**Proteins in styrene-maleic acid-resistant membrane fragments from human KG1a myeloid leukaemia cells (rows 1–530 of 2653)**

Styrene-maleic acid (SMA) copolymers cut cell membranes into small lipid nanodiscs without detergent, but some membrane regions resist this and remain as large fragments enriched in cholesterol and saturated lipids, typical of lipid rafts. These SMA-resistant fragments were sedimented from KG1a cells, a human acute myeloid leukaemia line, and their proteins identified by label-free mass spectrometry.

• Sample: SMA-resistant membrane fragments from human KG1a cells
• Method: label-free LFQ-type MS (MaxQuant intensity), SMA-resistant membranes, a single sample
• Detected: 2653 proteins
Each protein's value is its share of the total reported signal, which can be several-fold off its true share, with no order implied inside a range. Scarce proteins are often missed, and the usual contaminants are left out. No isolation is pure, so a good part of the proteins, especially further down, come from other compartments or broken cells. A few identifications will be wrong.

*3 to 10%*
symbol	accession
ACTG1	P63261
H2BC15/H2BC9/H2BC14/…	Q99877
H4C1	P62805

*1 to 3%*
gene name	accession
ANPEP	P15144
CD109	Q6YHK3
EEF1A1/EEF1A1P5	P68104
H2AC14/H2AC12/H2AC7/…	Q99878
H3C1	P68431
HSP90AB1	P08238
HSPA8	P11142
NPM1	P06748
PAG1	Q9NWQ8
PRDX1	Q06830
TUBA1B	P68363
TUBB4B	P68371

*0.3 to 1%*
gene	accession
ACTC1/ACTA2/ACTG2	P68032
ACTN4	O43707
ALDOA	P04075
CALR	P27797
CFL1	P23528
COX4I1	P13073
COX5A	P20674
EEF1G	P26641
EEF2	P13639
ENO1	P06733
ERLIN2	O94905
FASN	P49327
GANAB	Q14697
GAPDH	P04406
GNAI2	P04899
HNRNPA1	P09651
HNRNPA2B1	P22626
HNRNPK	B4DUQ1
HNRNPU	Q00839
HSP90AA1	P07900
HSP90B1	P14625
HSPA5	P11021
HSPD1	P10809
LAMTOR1	Q6IAA8
LYN	P07948
MSN	P26038
MT-CO2	P00403
MYH9	P35579
NCL	P19338
PDIA3	P30101
PGK1	P00558
PHB1	P35232
PHB2	Q99623
PPIA	P62937
RPS27A	P62979
SLC25A6	P12236
STOM	P27105
STOML2	Q9UJZ1
TUBB	P07437
VDAC1	P21796

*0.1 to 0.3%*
gene	accession
ACTN1	P12814
ANXA1	P04083
ARHGDIA	P52565
ATP5F1A	P25705
ATP5F1B	P06576
BST2	Q10589
CA2	P00918
CALM3/CALM2/CALM1	P0DP25
CANX	P27824
CCT2	P78371
CCT3	P49368
CCT8	P50990
CLTC	Q00610
CORO1A	P31146
COX5B	P10606
COX6C	P09669
COX7A2	P14406
DDX17	Q92841
DDX39B	Q13838
DDX5	P17844
DHX9	Q08211
DKFZp686J1372	Q5HYB6
DPYSL5	Q9BPU6
DSP	P15924
EEF1B2	P24534
EEF1D	P29692
EIF4A1	P60842
EIF5A/EIF5AL1	P63241
FABP5	Q01469
FERMT3	Q86UX7
FKBP4	Q02790
FLNA	P21333
GNAI3	P08754
GSN	P06396
GSTP1	P09211
H1-4	P10412
H1-5	P16401
H2AZ2/H2AZ1	Q71UI9
H2BC21/H2BC3/H2BC17/…	Q16778
HMGB1/HMGB1P1	P09429
HNRNPA3	P51991
HNRNPAB	Q99729
HNRNPC	B4DY08
HNRNPD	Q14103
HNRNPH1	P31943
HNRNPL	P14866
HNRNPM	P52272
HSPA9	P38646
HSPE1	P61604
HYOU1	Q9Y4L1
ILF2	Q12905
ILF3	Q12906
IMPDH2	P12268
KHSRP	Q92945
LCP1	P13796
LDHA	P00338
LDHB	P07195
LRPPRC	P42704
MTCH2	Q9Y6C9
MYO1G	B0I1T2
NAP1L1	P55209
NCAM1	A0A087WTF6
NEGR1	Q7Z3B1
NME2	P22392
P4HB	P07237
PABPC1	P11940
PAICS	P22234
PARP1	P09874
PDIA6	Q15084
PEBP1	P30086
PFN1	P07737
PGAM1	P18669
PGD	P52209
PKM	P14618
PRDX6	P30041
PRKDC	P78527
PTBP1	P26599
PTMA	P06454
RAB1B/RAB1C	Q9H0U4
RACK1	P63244
RAN	P62826
RAP2B	P61225
RPL13	P26373
RPL17	P18621
RPL23A	P62750
RPL27	P61353
RPL3	P39023
RPL4	P36578
RPL5	P46777
RPL6	Q02878
RPL7	P18124
RPL7A	P62424
RPLP2	P05387
RPN1	P04843
RPS3	P23396
RPS3A	P61247
RPS4X	P62701
RPS8	P62241
RPS9	P46781
RPSA	P08865
SET	Q01105
SFPQ	P23246
SLC25A5	P05141
SPTAN1	Q13813
SPTBN1	Q01082
STIP1	P31948
SYNCRIP	O60506
TAGLN2	P37802
TFRC	P02786
TKT	P29401
TLN1	Q9Y490
TMSB4X	P62328
TPM4	P67936
TPT1	P13693
TRIM28	Q13263
TUFM	P49411
TXN	P10599
UBA1	P22314
VCP	P55072
VDAC2	P45880
VDAC3	Q9Y277
XRCC6	P12956
YBX3	P16989
YWHAZ	P63104

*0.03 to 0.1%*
symbol	protein id
ABCF1	Q8NE71
ABRACL	Q9P1F3
ACAT1	P24752
ACLY	P53396
ACTR2	P61160
ACTR3	P61158
AHCY	P23526
AHSA1	O95433
AKR1A1	P14550
ALDOC	P09972
ALYREF	Q86V81
ANP32A	P39687
ANP32B	Q92688
ARF1	P84077
ARHGDIB	P52566
ARPC4	P59998
ATAD3A	Q9NVI7
ATL3	Q6DD88
ATP1A1	P05023
B4DVJ0	B4DVJ0
B4E0X8	B4E0X8
BCAP31	P51572
BTF3	P20290
CACYBP	Q9HB71
CAD	P27708
CAP1	Q01518
CAPN1	P07384
CAPRIN1	Q14444
CAPZA1	P52907
CAPZB	P47756
CBX3	Q13185
CCNY	Q8ND76
CCT4	P50991
CCT5	P48643
CCT6A	P40227
CCT7	Q99832
CD34	P28906
CD44	P16070
CD48	P09326
CD58	P19256
CD59	P13987
CHEK2	O96017
CIRBP	Q14011
CLIC1	O00299
CLNS1A	P54105
COPB1	P53618
CSTB	P04080
CTSW	P56202
CYB5B	O43169
DAD1	P61803
DARS1	P14868
DDOST	P39656
DDX3X	O00571
DDX6	P26196
DHCR7	Q9UBM7
DHX15	O43143
DKFZp686C11235	Q6MZV7
DLAT	P10515
DNAJC13	O75165
DNM2	P50570
DNMT1	P26358
DPEP2	Q9H4A9
DPP3	Q9NY33
DPYSL2	Q16555
DUT	P33316
DYNC1H1	Q14204
EIF2S1	P05198
EIF3A	Q14152
EIF3B	P55884
EIF3I	Q13347
EIF4G1	Q04637
EIF4H	Q15056
ELAVL1	Q15717
EPRS1	P07814
ERH	P84090
ERLIN1	O75477
ESYT1	Q9BSJ8
ESYT2	A0FGR8
EVL	Q9UI08
EWSR1	Q01844
FARSA	Q9Y285
FEN1	P39748
FH	P07954
FKBP1A	P62942
FSCN1	Q16658
FUS	P35637
GBE1	Q04446
GDI2	P50395
GMFG	O60234
GNB1	P62873
GPC6	Q9Y625
GTF2I	P78347
H1-2	P16403
H2AX/H2AC1	P16104
HDGF	P51858
HLA-A	P04439
HM13	Q8TCT9
HMGCS1	Q01581
HNRNPF	P52597
HNRNPH3	P31942
HNRNPR	O43390
HNRNPUL2	Q1KMD3
HSP90AB2P	Q58FF8
HSPA6	P17066
I1SRC5	I1SRC5
IARS1	P41252
IFI16	Q16666
IFITM1	P13164
IMMT	Q16891
IQGAP1	P46940
IQGAP2	Q13576
ITGAL	P20701
ITGB2	P05107
ITM2A	O43736
JUP	P14923
KARS1	Q15046
KHDRBS1	Q07666
KPNB1	Q14974
LETM1	O95202
LGALS1	P09382
LMNB1	P20700
LRRFIP1	Q32MZ4
LSP1	P33241
MACROH2A1	O75367
MAP4	P27816
MATR3	P43243
MCM2	P49736
MCM3	P25205
MCM4	B4DLA6
MCM5	P33992
MCM6	Q14566
MCM7	P33993
MDH1	P40925
MDH2	P40926
MELTF	P08582
MTDH	Q86UE4
MTHFD1	P11586
MYADM	Q96S97
MYL12A/MYL12B/MYL9	P19105
MYL6	P60660
NACA	E9PAV3
NAP1L4	Q99733
NASP	P49321
NDUFA13	Q9P0J0
NDUFA8	P51970
NDUFA9	Q16795
NDUFB10	O96000
NDUFB4	O95168
NDUFB8	O95169
NDUFB9	Q9Y6M9
NDUFS1	P28331
NDUFS3	O75489
NHERF1	O14745
NNT	Q13423
NONO	Q15233
NRAS	P01111
NUDC	Q9Y266
NUDT21	O43809
OCC1	Q8TAD7
OTUB1	Q96FW1
PARK7	Q99497
PCBP1	Q15365
PCNA	P12004
PDCD6IP	Q8WUM4
PFKP	Q01813
PLAUR	Q03405
PLP2	Q04941
PLSCR1	O15162
PNP	P00491
POLDIP3	Q9BY77
PPIB	P23284
PRDX2	P32119
PRDX4	Q13162
PRDX5	P30044
PRKAR1A	P10644
PRKCSH	P14314
PRMT1	Q99873
PSMA1	P25786
PSMA2	P25787
PSMA5	P28066
PSMA7	O14818
PSMB1	P20618
PSMC1	P62191
PSMC3	R4GNH3
PSMC6	P62333
PSMD11	O00231
PSME1	Q06323
PSME2	Q9UL46
RAB11B/RAB11A	Q15907
RAB7A	P51149
RANBP1	P43487
RAP1B/RAP1BL	P61224
RAP2C	Q9Y3L5
RASAL3	Q86YV0
RBBP4	Q09028
RBM3	P98179
RBMX	P38159
RCC1	P18754
RCC2	Q9P258
RFTN1	Q14699
RPL10	P27635
RPL10A	P62906
RPL11	P62913
RPL12	P30050
RPL13A	P40429
RPL15	P61313
RPL18	Q07020
RPL19	P84098
RPL21	P46778
RPL22	P35268
RPL23	P62829
RPL24	P83731
RPL26	P61254
RPL27A	P46776
RPL28	P46779
RPL29	P47914
RPL31	P62899
RPL34	P49207
RPL35	P42766
RPL8	P62917
RPL9	P32969
RPLP0	P05388
RPLP1	P05386
RPN2	P04844
RPS10	P46783
RPS11	P62280
RPS13	P62277
RPS14	P62263
RPS15A	P62244
RPS16	P62249
RPS17	P08708
RPS18	P62269
RPS19	P39019
RPS2	P15880
RPS20	P60866
RPS21	P63220
RPS23	P62266
RPS24	P62847
RPS25	P62851
RPS26/RPS26P11	P62854
RPS28	P62857
RPS5	P46782
RPS6	P62753
RPS7	P62081
RUVBL2	Q9Y230
S100A9	P06702
SAFB	Q15424
SASH3	O75995
SEPTIN2	Q15019
SERBP1	Q8NC51
SERPINB1	P30740
SF1	Q15637
SF3B1	O75533
SF3B2	Q13435
SF3B3	Q15393
SH3BGRL3	Q9H299
SLC25A3	Q00325
SLC3A2	P08195
SMIM24	O75264
SND1	Q7KZF4
SNRNP70	P08621
SNRPD2	P62316
SNRPD3	P62318
SNRPE	P62304
SNRPG/SNRPGP15	P62308
SPN	P16150
SRP14	P37108
SRSF1	Q07955
SRSF2	Q01130
SRSF7	Q16629
SSB	P05455
SSRP1	Q08945
ST13/ST13P5	P50502
STAB1	Q9NY15
STAT1	P42224
STMN1	P16949
SUB1	P53999
SUMO2	P61956
TALDO1	P37837
TARS1	P26639
TBCA	O75347
TCP1	P17987
TMPO	P42166
TOMM22	Q9NS69
TOMM40	O96008
TOP1	P11387
TPI1	P60174
TRA2B	P62995
TXNDC5	Q8NBS9
U2AF2	P26368
UBAP2L	Q14157
UBE2N/UBE2NL	P61088
UNC13D	Q70J99
UPF1	Q92900
UQCRC1	P31930
UQCRC2	P22695
VCL	P18206
XRCC5	P13010
YARS1	P54577
YBX1	P67809
YME1L1	Q96TA2
YWHAB	P31946
YWHAE	P62258

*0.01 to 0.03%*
gene name	accession
APEH	P13798
APRT	P07741
B4DKV4	B4DKV4
BANF1	O75531
CDV3	Q9UKY7
COPA	P53621
CTSD	P07339
DIAPH1	O60610
EIF2S3/EIF2S3B	P41091
FADS2	O95864
FAU	P62861
G3BP2	Q9UN86
GARS1	P41250
HADHB	P55084
HCLS1	P14317
HMGB2	P26583
IGK@	Q6PIL8
MGST1	P10620
MLEC	Q14165
MYL11	Q96A32
NAPA	P54920
NUMA1	Q7Z757
OLA1	Q9NTK5
OSBP	P22059
PA2G4	Q9UQ80
PDHB	P11177
PPP1CA	P62136
PSMA6	P60900
PSMD2	Q13200
PSMD3	O43242
PSPC1	Q8WXF1
RAB6A	P20340
RECK	O95980
RHOA	P61586
RPL14	Q6IPH7
RPL38	P63173
RPS15	P62841
RRBP1	Q9P2E9
SEPTIN7	Q16181
SSR4	P51571
SVIP	Q8NHG7
TARDBP	Q13148
TIMM13	Q9Y5L4
TMX1	Q9H3N1
UBE2V1	Q13404
VPS35	Q96QK1
VRK1	Q99986
WDR1	O75083

Raft-associated proteins rank highly, including the GPI-anchored CD109, the transmembrane adaptor PAG1, the Src-family kinase LYN, stomatin and the G-protein subunit GNAI2. Histones, cytoskeletal proteins and mitochondrial inner-membrane proteins such as prohibitins and cytochrome c oxidase subunits are also abundant, so the sediment is not purely plasma membrane.